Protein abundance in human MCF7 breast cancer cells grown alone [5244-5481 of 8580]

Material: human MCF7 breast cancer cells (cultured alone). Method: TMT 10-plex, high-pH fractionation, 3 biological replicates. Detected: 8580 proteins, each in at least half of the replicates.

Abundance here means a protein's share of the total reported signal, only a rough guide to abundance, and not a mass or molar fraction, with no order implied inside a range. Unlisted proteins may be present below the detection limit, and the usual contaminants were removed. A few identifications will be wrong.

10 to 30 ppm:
• AARSD1, Alanyl-tRNA editing protein Aarsd1 [Q9BTE6]
• ABCA12, Glucosylceramide transporter ABCA12 [Q86UK0]
• ACBD6, Acyl-CoA-binding domain-containing protein 6 [Q9BR61]
• ACP6, Lysophosphatidic acid phosphatase type 6 [Q9NPH0]
• ACTBL2, Beta-actin-like protein 2 [Q562R1]
• ACTR5, Actin-related protein 5 [Q9H9F9]
• ADCK1, AarF domain-containing protein kinase 1 [Q86TW2]
• ADNP2, Activity-dependent neuroprotector homeobox protein 2 [Q6IQ32]
• AGMAT, Guanidino acid hydrolase, mitochondrial [Q9BSE5]
• AGR3, Anterior gradient protein 3 [Q8TD06]
• AKTIP, AKT-interacting protein [Q9H8T0]
• ALAS1, 5-aminolevulinate synthase, non-specific, mitochondrial [P13196]
• ALG6, Dolichyl pyrophosphate Man9GlcNAc2 alpha-1,3-glucosyltransferase [A2A2G4]
• AMBRA1, Activating molecule in BECN1-regulated autophagy protein 1 [Q9C0C7]
• APBB2, Amyloid beta precursor protein binding family B member 2 [Q92870]
• APOBEC3B, DNA dC->dU-editing enzyme APOBEC-3B [B0QYD3]
• ARHGAP21, Rho GTPase-activating protein 21 [Q5T5U3]
• ARL5B, ADP-ribosylation factor-like protein 5B [Q96KC2]
• ASAP2, Arf-GAP with SH3 domain, ANK repeat and PH domain-containing protein 2 [O43150]
• ASB6, Ankyrin repeat and SOCS box protein 6 [Q9NWX5]
• ASCC1, Activating signal cointegrator 1 complex subunit 1 [Q8N9N2]
• ATF2, Cyclic AMP-dependent transcription factor ATF-2 [P15336]
• ATN1, Atrophin-1 [P54259]
• BCL7A, B-cell CLL/lymphoma 7 protein family member A [Q4VC05]
• BECN1, Beclin-1 [Q14457]
• BET1L, BET1-like protein [Q9NYM9]
• BIRC5, Baculoviral IAP repeat-containing protein 5 [O15392]
• BMP2K, BMP-2-inducible protein kinase [Q9NSY1]
• BRF1, Transcription factor IIIB 90 kDa subunit [Q92994]
• BTBD2, BTB/POZ domain-containing protein 2 [Q9BX70]
• C11orf68, UPF0696 protein C11orf68 [Q9H3H3]
• C18orf21, UPF0711 protein C18orf21 [Q32NC0]
• C19orf53, Leydig cell tumor 10 kDa protein homolog [Q9UNZ5]
• C1D, Nuclear nucleic acid-binding protein C1D [J3KPZ4]
• C3orf38, Uncharacterized protein C3orf38 [Q5JPI3]
• CASP2, Caspase-2 [P42575]
• CCDC174, Coiled-coil domain-containing protein 174 [Q6PII3]
• CCNA2, Cyclin-A2 [P20248]
• CDK6, Cyclin-dependent kinase 6 [Q00534]
• CDT1, DNA replication factor Cdt1 [Q9H211]
• CELSR1, Cadherin EGF LAG seven-pass G-type receptor 1 [Q9NYQ6]
• CERCAM, Inactive glycosyltransferase 25 family member 3 [Q5T4B2]
• CHCHD2, Coiled-coil-helix-coiled-coil-helix domain-containing protein 2 [Q9Y6H1]
• CHCHD6, MICOS complex subunit MIC25 [J3QTA6]
• CKAP2, Cytoskeleton-associated protein 2 [Q8WWK9]
• CKS1B, Cyclin-dependent kinases regulatory subunit 1 [P61024]
• CLCN3, H(+)/Cl(-) exchange transporter 3 [P51790]
• CLGN, Calmegin [O14967]
• CLN5, Bis(monoacylglycero)phosphate synthase CLN5 [O75503]
• CNOT7, CCR4-NOT transcription complex subunit 7 [Q9UIV1]
• CORO2A, Coronin-2A [Q92828]
• CTSL, Procathepsin L [P07711]
• CTTNBP2NL, CTTNBP2 N-terminal-like protein [Q9P2B4]
• D2HGDH, D-2-hydroxyglutarate dehydrogenase, mitochondrial [Q8N465]
• DDX59, Probable ATP-dependent RNA helicase DDX59 [Q5T1V6]
• DEGS1, Sphingolipid delta(4)-desaturase DES1 [O15121]
• DHRS11, Dehydrogenase/reductase SDR family member 11 [Q6UWP2]
• DHX35, Probable ATP-dependent RNA helicase DHX35 [Q9H5Z1]
• DIP2C, Disco-interacting protein 2 homolog C [Q9Y2E4]
• DMAC2, Distal membrane-arm assembly complex protein 2 [Q9NW81]
• DOCK9, Dedicator of cytokinesis protein 9 [Q9BZ29]
• DPH2, 2-(3-amino-3-carboxypropyl)histidine synthase subunit 2 [Q9BQC3]
• DPY19L4, Probable C-mannosyltransferase DPY19L4 [Q7Z388]
• DTNBP1, Dysbindin [Q96EV8]
• DTWD1, tRNA-uridine aminocarboxypropyltransferase 1 [Q8N5C7]
• DUSP11, RNA/RNP complex-1-interacting phosphatase [O75319]
• DVL3, Segment polarity protein dishevelled homolog DVL-3 [Q92997]
• DYNC2I2, Cytoplasmic dynein 2 intermediate chain 2 [Q96EX3]
• ELMO3, Engulfment and cell motility protein 3 [Q96BJ8]
• EPB41L4B, Band 4.1-like protein 4B [Q9H329]
• EPC1, Enhancer of polycomb homolog 1 [Q9H2F5]
• EPHB2, Ephrin type-B receptor 2 [P29323]
• ERCC1, DNA excision repair protein ERCC-1 [P07992]
• ESCO2, N-acetyltransferase ESCO2 [Q56NI9]
• FADD, FAS-associated death domain protein [Q13158]
• FAM32A, Protein FAM32A [Q9Y421]
• FBH1, F-box DNA helicase 1 [Q8NFZ0]
• FBXL17, F-box/LRR-repeat protein 17 [Q9UF56]
• FHL2, Four and a half LIM domains protein 2 [J3KNW4]
• FMC1, Protein FMC1 homolog [Q96HJ9]
• FOXK2, Forkhead box protein K2 [Q01167]
• FOXRED2, FAD-dependent oxidoreductase domain-containing protein 2 [Q8IWF2]
• FPGS, Folylpolyglutamate synthase, mitochondrial [Q05932]
• GABPB1, GA-binding protein subunit beta-1 [Q06547]
• GALNT10, Polypeptide N-acetylgalactosaminyltransferase 10 [Q86SR1]
• GIGYF1, GRB10-interacting GYF protein 1 [O75420]
• GINM1, Glycoprotein integral membrane protein 1 [Q9NU53]
• GIT2, ARF GTPase-activating protein GIT2 [Q14161]
• GNB1L, Guanine nucleotide-binding protein subunit beta-like protein 1 [Q9BYB4]
• GPR108, Protein GPR108 [Q9NPR9]
• GPRASP2, G-protein coupled receptor-associated sorting protein 2 [Q96D09]
• GZF1, GDNF-inducible zinc finger protein 1 [Q9H116]
• HAUS8, HAUS augmin-like complex subunit 8 [Q9BT25]
• HIRIP3, HIRA-interacting protein 3 [Q9BW71]
• HOMER1, Homer protein homolog 1 [Q86YM7]
• HSCB, Iron-sulfur cluster co-chaperone protein HscB [Q8IWL3]
• HSPA12A, Heat shock 70 kDa protein 12A [O43301]
• ICE2, Little elongation complex subunit 2 [Q659A1]
• IFIT2, Interferon-induced protein with tetratricopeptide repeats 2 [A0A087X279]
• IFT56, Intraflagellar transport protein 56 [A0AVF1]
• IMPACT, Protein IMPACT [Q9P2X3]
• INPP5B, Type II inositol 1,4,5-trisphosphate 5-phosphatase [P32019]
• ITGA5, Integrin alpha-5 [P08648]
• JADE2, PHD finger protein 15, isoform CRA_d [G3XAA4]
• JMJD1C, Probable JmjC domain-containing histone demethylation protein 2C [Q15652]
• KALRN, Kalirin [O60229]
• KATNB1, Katanin p80 WD40 repeat-containing subunit B1 [Q9BVA0]
• KCT2, Keratinocyte-associated transmembrane protein 2 [Q8NC54]
• KDM2B, Lysine-specific demethylase 2B [Q8NHM5]
• KLHL22, Kelch-like protein 22 [Q53GT1]
• KNSTRN, Small kinetochore-associated protein [Q9Y448]
• KRIT1, Krev interaction trapped protein 1 [O00522]
• KTI12, Protein KTI12 homolog [Q96EK9]
• LDAF1, Lipid droplet assembly factor 1 [Q96B96]
• LPCAT2, Lysophosphatidylcholine acyltransferase 2 [Q7L5N7]
• LRP5, Low-density lipoprotein receptor-related protein 5 [O75197]
• MAFG, Transcription factor MafG [O15525]
• MAN2B2, Epididymis-specific alpha-mannosidase [Q9Y2E5]
• MAP2K7, Dual specificity mitogen-activated protein kinase kinase 7 [O14733]
• MAP9, Microtubule-associated protein 9 [Q49MG5]
• MAPK8, Mitogen-activated protein kinase 8 [P45983]
• MARVELD2, MARVEL domain-containing protein 2 [Q8N4S9]
• MBD1, Methyl-CpG-binding domain protein 1 [Q9UIS9]
• MED20, Mediator of RNA polymerase II transcription subunit 20 [Q9H944]
• MGAT4A, Alpha-1,3-mannosyl-glycoprotein 4-beta-N-acetylglucosaminyltransferase A [Q9UM21]
• MICALL1, MICAL-like protein 1 [Q8N3F8]
• MPZL1, Myelin protein zero-like protein 1 [O95297]
• MRPL27, Large ribosomal subunit protein bL27m [Q9P0M9]
• MRPL34, Ribosomal protein L34 [M0R226]
• MRPS14, Small ribosomal subunit protein uS14m [O60783]
• MRPS33, Small ribosomal subunit protein mS33 [Q9Y291]
• MSRB2, Methionine-R-sulfoxide reductase B2, mitochondrial [Q9Y3D2]
• MYO9A, Unconventional myosin-IXa [B2RTY4]
• NAGA, Alpha-N-acetylgalactosaminidase [P17050]
• NDST1, Bifunctional heparan sulfate N-deacetylase/N-sulfotransferase 1 [P52848]
• NDUFB4, NADH dehydrogenase [ubiquinone] 1 beta subcomplex subunit 4 [O95168]
• NEK4, Serine/threonine-protein kinase Nek4 [P51957]
• NEK6, Serine/threonine-protein kinase Nek6 [Q9HC98]
• NGRN, Neugrin [Q9NPE2]
• NKAP, NF-kappa-B-activating protein [Q8N5F7]
• NME2P1, Putative nucleoside diphosphate kinase [O60361]
• NOCT, Nocturnin [Q9UK39]
• NR2F6, Nuclear receptor subfamily 2 group F member 6 [P10588]
• OPLAH, 5-oxoprolinase [O14841]
• PACSIN1, Protein kinase C and casein kinase substrate in neurons protein 1 [Q9BY11]
• PAPOLG, Poly(A) polymerase gamma [Q9BWT3]
• PARP12, Protein mono-ADP-ribosyltransferase PARP12 [Q9H0J9]
• PDK2, [Pyruvate dehydrogenase (acetyl-transferring)] kinase isozyme 2, mitochondrial [Q15119]
• PDXP, Chronophin [Q96GD0]
• PEX11A, Peroxisomal membrane protein 11A [O75192]
• PGAP6, Post-GPI attachment to proteins factor 6 [Q9HCN3]
• PHF23, PHD finger protein 23 [Q9BUL5]
• PHKG2, Phosphorylase b kinase gamma catalytic chain, liver/testis isoform [J3KNN3]
• PIGA, Phosphatidylinositol N-acetylglucosaminyltransferase subunit A [P37287]
• PIGH, Phosphatidylinositol N-acetylglucosaminyltransferase subunit H [Q14442]
• PIK3CA, Phosphatidylinositol 4,5-bisphosphate 3-kinase catalytic subunit alpha isoform [P42336]
• PIK3R2, Phosphatidylinositol 3-kinase regulatory subunit beta [O00459]
• PMF1, Polyamine-modulated factor 1 [Q6P1K2]
• POC5, Centrosomal protein POC5 [Q8NA72]
• POMK, Protein O-mannose kinase [Q9H5K3]
• POU2F1, POU domain, class 2, transcription factor 1 [P14859]
• PPP3CB, Serine/threonine-protein phosphatase 2B catalytic subunit beta isoform [P16298]
• PRAF2, PRA1 family protein 2 [O60831]
• PRKAB1, 5'-AMP-activated protein kinase subunit beta-1 [Q9Y478]
• PROSER2, Proline and serine-rich protein 2 [Q86WR7]
• PUS7L, Pseudouridylate synthase PUS7L [Q9H0K6]
• PVR, Poliovirus receptor [P15151]
• RAB15, Ras-related protein Rab-15 [P59190]
• RAB17, Ras-related protein Rab-17 [Q9H0T7]
• RAB30, Ras-related protein Rab-30 [Q15771]
• RBM7, RNA binding motif protein 7, isoform CRA_c [J3KPD3]
• RBPMS, HCG2043421, isoform CRA_c [B4E3T4]
• REEP3, Receptor expression-enhancing protein 3 [Q6NUK4]
• RETREG2, Reticulophagy regulator 2 [Q8NC44]
• RHBDD2, Rhomboid domain-containing protein 2 [Q6NTF9]
• RMND5A, E3 ubiquitin-protein transferase RMND5A [Q9H871]
• RNF223, RING finger protein 223 [E7ERA6]
• RP9, Retinitis pigmentosa 9 protein [Q8TA86]
• RPS19BP1, Active regulator of SIRT1 [Q86WX3]
• RWDD4, RWD domain-containing protein 4 [Q6NW29]
• SCRN2, Secernin-2 [J3QL71]
• SDHAF2, Succinate dehydrogenase assembly factor 2, mitochondrial [Q9NX18]
• SERPINB8, Serpin B8 [P50452]
• SLC29A1, Equilibrative nucleoside transporter 1 [Q99808]
• SLC35F6, Solute carrier family 35 member F6 [Q8N357]
• SLC39A10, Zinc transporter ZIP10 [Q9ULF5]
• SLC39A14, Metal cation symporter ZIP14 [Q15043]
• SLC6A6, Sodium- and chloride-dependent taurine transporter [A0A087WY96]
• SMYD2, N-lysine methyltransferase SMYD2 [Q9NRG4]
• SNCG, Gamma-synuclein [O76070]
• SNIP1, Smad nuclear-interacting protein 1 [Q8TAD8]
• SNX16, Sorting nexin-16 [P57768]
• SP1, Transcription factor Sp1 [P08047]
• SPPL2A, Signal peptide peptidase-like 2A [Q8TCT8]
• SPRYD7, SPRY domain-containing protein 7 [Q5W111]
• SREBF1, Sterol regulatory element-binding protein 1 [P36956]
• SRXN1, Sulfiredoxin-1 [Q9BYN0]
• ST7, Suppressor of tumorigenicity 7 protein [Q9NRC1]
• STX8, Syntaxin-8 [Q9UNK0]
• SYVN1, E3 ubiquitin-protein ligase synoviolin [Q86TM6]
• TAF3, Transcription initiation factor TFIID subunit 3 [Q5VWG9]
• TCF3, Transcription factor E2-alpha [X6REB3]
• TCIRG1, V-type proton ATPase 116 kDa subunit a 3 [Q13488]
• TMEM106B, Transmembrane protein 106B [Q9NUM4]
• TMEM132A, Transmembrane protein 132A [Q24JP5]
• TMEM168, Transmembrane protein 168 [Q9H0V1]
• TMEM259, Membralin [Q4ZIN3]
• TMEM63A, Mechanosensitive cation channel TMEM63A [O94886]
• TP53I3, Quinone oxidoreductase PIG3 [Q53FA7]
• TRAM1, Translocating chain-associated membrane protein 1 [Q15629]
• TRIM4, E3 ubiquitin-protein ligase TRIM4 [Q9C037]
• TRIT1, tRNA dimethylallyltransferase [Q9H3H1]
• TSR3, 18S rRNA aminocarboxypropyltransferase [Q9UJK0]
• TTC38, Tetratricopeptide repeat protein 38 [Q5R3I4]
• TTI2, TELO2-interacting protein 2 [Q6NXR4]
• TYW5, tRNA wybutosine-synthesizing protein 5 [A2RUC4]
• UBE2V2, Ubiquitin-conjugating enzyme E2 variant 2 [Q15819]
• ULK1, Serine/threonine-protein kinase ULK1 [O75385]
• USP1, Ubiquitin carboxyl-terminal hydrolase 1 [O94782]
• USP25, Ubiquitin carboxyl-terminal hydrolase 25 [Q9UHP3]
• UXS1, UDP-glucuronic acid decarboxylase 1 [Q8NBZ7]
• VKORC1, Vitamin K epoxide reductase complex subunit 1 [Q9BQB6]
• VMA21, Vacuolar ATPase assembly integral membrane protein VMA21 [Q3ZAQ7]
• VPS37B, Vacuolar protein sorting-associated protein 37B [Q9H9H4]
• VRK3, Serine/threonine-protein kinase VRK3 [Q8IV63]
• WDR45B, WD repeat domain phosphoinositide-interacting protein 3 [Q5MNZ6]
• WDR76, WD repeat-containing protein 76 [Q9H967]
• WWC3, Protein WWC3 [Q9ULE0]
• XRCC3, DNA repair protein XRCC3 [O43542]
• ZBTB33, Transcriptional regulator Kaiso [Q86T24]
• ZC3HAV1L, Zinc finger CCCH-type antiviral protein 1-like [Q96H79]
• ZFYVE19, Abscission/NoCut checkpoint regulator [Q96K21]
• ZFYVE26, Zinc finger FYVE domain-containing protein 26 [Q68DK2]
• ZNF146, Zinc finger protein OZF [Q15072]
• ZNF408, Zinc finger protein 408 [Q9H9D4]
• ZNF639, Zinc finger protein 639 [Q9UID6]
• ZNF761, Zinc finger protein 761 [Q86XN6]
• ZYG11B, Protein zyg-11 homolog B [Q9C0D3]